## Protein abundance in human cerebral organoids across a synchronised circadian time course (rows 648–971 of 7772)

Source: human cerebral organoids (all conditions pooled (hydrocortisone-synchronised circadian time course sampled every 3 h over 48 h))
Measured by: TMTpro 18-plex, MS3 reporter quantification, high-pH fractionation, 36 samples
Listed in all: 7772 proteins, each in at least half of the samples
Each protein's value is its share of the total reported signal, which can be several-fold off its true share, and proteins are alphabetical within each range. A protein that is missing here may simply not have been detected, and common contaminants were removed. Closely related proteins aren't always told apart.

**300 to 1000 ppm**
ABCE1 [P61221]; ACAA2 [P42765]; AIFM1 [O95831]; AKAP12 [Q02952]; ANK2 [Q01484]; ANXA4 [P09525]; AP1B1 [Q10567]; AP1M1 [Q9BXS5]; AP3B1 [O00203]; ARCN1 [P48444]; ATXN10 [Q9UBB4]; BLVRA [P53004]; BOLA2 [Q9H3K6]; CAPRIN1 [Q14444].
CKAP5 [Q14008]; COPS2 [P61201]; CTNNA2 [P26232]; CUL3 [Q13618]; CYCS [P99999]; DCTN1 [Q14203]; DDOST [P39656]; DDX23 [Q9BUQ8]; DDX46 [Q7L014]; DLD [P09622]; DPP7 [Q9UHL4]; DYNC1LI2 [O43237]; ECI2 [O75521]; EIF3D [O15371].
EXOC7 [Q9UPT5]; FHL1 [Q13642]; FLOT2 [Q14254]; G6PD [P11413]; GNL1 [P36915]; GNS [P15586]; GPD2 [P43304]; GPS1 [Q13098]; GSS [P48637]; GSTM1/GSTM4 [P09488]; HCFC1 [P51610]; HEXB [P07686]; HNRNPUL1 [Q9BUJ2]; HSDL1 [Q3SXM5].
IPO7 [O95373]; KDM1A [O60341]; KIF1A [Q12756]; KLC1 [Q07866]; LONP1 [P36776]; LRRC59 [Q96AG4]; LSM2 [Q9Y333]; LUC7L [Q9NQ29]; MAP1B [P46821]; MAP2 [P11137]; MAPRE2 [Q15555]; MAPRE3 [Q9UPY8]; MECP2 [P51608]; MSH2 [P43246].
MSH6 [P52701]; MYDGF [Q969H8]; MYO5A [Q9Y4I1]; NAXE [Q8NCW5]; NID1 [P14543]; NOP58 [Q9Y2X3]; NUMA1 [Q14980]; NUP93 [Q8N1F7]; OGT [O15294]; OPA1 [O60313]; PIN1 [Q13526]; PLAA [Q9Y263]; PPM1G [O15355]; PRMT1 [Q99873].
PRPSAP2 [O60256]; PSMA4 [P25789]; PSMC2 [P35998]; PSMC3 [P17980]; PSMD12 [O00232]; PSME1 [Q06323]; PTPRF [P10586]; PYCR1 [P32322]; QDPR [P09417]; RAB3A [P20336]; RANBP2 [P49792]; RCC2 [Q9P258]; RPL21 [P46778]; RPL22 [P35268].
RPL31 [P62899]; SAE1 [Q9UBE0]; SERPINB6 [P35237]; SF3B2 [Q13435]; SFPQ [P23246]; SHTN1 [A0MZ66]; SKP1 [P63208]; SLC25A1 [P53007]; SLC25A13 [Q9UJS0]; SLC2A1 [P11166]; SNX6 [Q9UNH7]; SRSF5 [Q13243]; STOML2 [Q9UJZ1]; SUCLA2 [Q9P2R7].
SUCLG1 [P53597]; SUGP2 [Q8IX01]; SUPT16H [Q9Y5B9]; TOMM70 [O94826]; TPM4 [P67936]; TPR [P12270]; TUBB2A [Q13885]; UBE2M [P61081]; UBE2V2 [Q15819]; UQCRC1 [P31930]; USP5 [P45974]; VAMP2 [P63027]; VPS29 [Q9UBQ0]; WARS1 [P23381].
XPNPEP1 [Q9NQW7]; YWHAB [P31946].

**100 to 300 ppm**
AASDHPPT [Q9NRN7]; ABCB6 [Q9NP58]; ACSL3 [O95573]; ADNP [Q9H2P0]; ADPRS [Q9NX46]; AGO3 [Q9H9G7]; AGRN [O00468]; AHSA1 [O95433]; AIMP1 [Q12904].
AK2 [P54819]; AKR7A2 [O43488]; ANP32E [Q9BTT0]; ANXA7 [P20073]; APEH [P13798]; ARHGAP35 [Q9NRY4]; ARL3 [P36405]; ASPH [Q12797]; ATAD3A [Q9NVI7].
ATP5MG [O75964]; ATP5PB [P24539]; ATP6V1H [Q9UI12]; BDH2 [Q9BUT1]; BGN [P21810]; BPNT1 [O95861]; BUB3 [O43684]; CAD [P27708]; CALD1 [Q05682].
CAMK2G [Q13555]; CAP2 [P40123]; CAPZB [P47756]; CARM1 [Q86X55]; CARS1 [P49589]; CBX3 [Q13185]; CDC37 [Q16543]; CDC42 [P60953]; CDV3 [Q9UKY7].
CHCHD3 [Q9NX63]; CHERP [Q8IWX8]; CISD1 [Q9NZ45]; CNN3 [Q15417]; CNOT1 [A5YKK6]; CNTN1 [Q12860]; COL6A1 [P12109]; COL6A3 [P12111]; COPS5 [Q92905].
COPZ1 [P61923]; CPNE1 [Q99829]; CSDE1 [O75534]; CTTN [Q14247]; CUL4B [Q13620]; CUL5 [Q93034]; DAG1 [Q14118]; DBI [P07108]; DDX19A/DDX19B [Q9NUU7].
DFFA [O00273]; DLST [P36957]; DNAJC13 [O75165]; DNAJC8 [O75937]; DNM1 [Q05193]; DNM1L [O00429]; DOCK7 [Q96N67]; DPP3 [Q9NY33]; DSTN [P60981].
DUSP3 [P51452]; DYNC1I2 [Q13409]; DYNC1LI1 [Q9Y6G9]; EDC4 [Q6P2E9]; EIF4G1 [Q04637]; ELOB [Q15370]; ELP1 [O95163]; EPB41L3 [Q9Y2J2]; ERH [P84090].
ERP44 [Q9BS26]; ETF1 [P62495]; FAU [P62861]; FDPS [P14324]; FUBP1 [Q96AE4]; FUS [P35637]; G3BP2 [Q9UN86]; GATD3 [P0DPI2]; GCLC [P48506].
GLRX3 [O76003]; GPM6A [P51674]; GRIPAP1 [Q4V328]; GSR [P00390]; GSTO1 [P78417]; GYS1 [P13807]; HINT3 [Q9NQE9]; HIP1 [O00291]; HNRNPH3 [P31942].
HUWE1 [Q7Z6Z7]; IMPA1 [P29218]; IQGAP2 [Q13576]; IRGQ [Q8WZA9]; ISYNA1 [Q9NPH2]; ITGB1 [P05556]; IVD [P26440]; LAP3 [P28838]; LETM1 [O95202].
LMAN2 [Q12907]; LRRC47 [Q8N1G4]; LRRC57 [Q8N9N7]; LUC7L2 [Q9Y383]; LUC7L3 [O95232]; LZTFL1 [Q9NQ48]; MANF [P55145]; MAP1LC3B/MAP1LC3B2 [Q9GZQ8]; MAP2K1 [Q02750].
MAP2K2 [P36507]; MAT2A [P31153]; MATN1 [P21941]; ME2 [P23368]; MID1 [O15344]; MOGS [Q13724]; MTCH2 [Q9Y6C9]; MTCL3 [Q5TF21]; MYO18A [Q92614].
NAA15 [Q9BXJ9]; NAGA [P17050]; NAP1L1 [P55209]; NAPB [Q9H115]; NCKAP1 [Q9Y2A7]; NDUFS1 [P28331]; NDUFS3 [O75489]; NEFM [P07197]; NIPSNAP3A [Q9UFN0].
NUP205 [Q92621]; OCRL [Q01968]; OSBP [P22059]; PAK1 [Q13153]; PALLD [Q8WX93]; PDLIM5 [Q96HC4]; PDS5B [Q9NTI5]; PLPBP [O94903]; PLXNB2 [O15031].
POFUT1 [Q9H488]; PPME1 [Q9Y570]; PPP2R5D [Q14738]; PPP5C [P53041]; PRCP [P42785]; PRDX4 [Q13162]; PRPF40A [O75400]; PRPF6 [O94906]; PSMC1 [P62191].
PSME2 [Q9UL46]; PUF60 [Q9UHX1]; QPRT [Q15274]; RAB21 [Q9UL25]; RAD23B [P54727]; RAE1 [P78406]; RALA [P11233]; RBBP7 [Q16576]; RBM12 [Q9NTZ6].
RBM14 [Q96PK6]; RCN1 [Q15293]; RECQL [P46063]; REEP5 [Q00765]; RNH1 [P13489]; RNMT [O43148]; RO60 [P10155]; RPL14 [P50914]; RPL24 [P83731].
RPL6 [Q02878]; RPS27/RPS27L [P42677]; RTN1 [Q16799]; RTN3 [O95197]; SBDS [Q9Y3A5]; SCAMP1 [O15126]; SDHB [P21912]; SEC13 [P55735]; SEPTIN5 [Q99719].
SF3A1 [Q15459]; SF3B1 [O75533]; SFXN1 [Q9H9B4]; SH3BGRL [O75368]; SHMT2 [P34897]; SKIC3 [Q6PGP7]; SLC16A3 [O15427]; SLC25A4 [P12235]; SLIRP [Q9GZT3].
SMAP1 [Q8IYB5]; SMU1 [Q2TAY7]; SNRNP70 [P08621]; SNX1 [Q13596]; SNX3 [O60493]; SOD2 [P04179]; SRC [P12931]; SRP68 [Q9UHB9]; SRRT [Q9BXP5].
STAM [Q92783]; STX1B [P61266]; SUGT1 [Q9Y2Z0]; SULF1 [Q8IWU6]; TAF15 [Q92804]; TBCB [Q99426]; TCERG1 [O14776]; TMED10 [P49755]; TMEM263 [Q8WUH6].
TMEM43 [Q9BTV4]; TMOD2 [Q9NZR1]; TMPO [P42167]; TRIO [O75962]; UBTF [P17480]; UFL1 [O94874]; UPF1 [Q92900]; UQCRFS1/UQCRFS1P1 [P47985]; USP14 [P54578].
USP7 [Q93009]; VAT1L [Q9HCJ6]; YLPM1 [P49750].